## Sept10 (Septin), Rattus norvegicus [A0A0G2K5F4]

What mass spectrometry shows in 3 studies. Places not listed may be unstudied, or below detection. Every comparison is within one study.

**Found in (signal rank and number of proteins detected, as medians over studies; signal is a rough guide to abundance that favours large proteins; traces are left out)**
spermatocytes	#1400 of 4300 (1 study)
spermatids	#1400 of 4200 (1 study)
neurointermediate lobe of pituitary	#4700 of 7400 (2 studies, 4200 to 5200)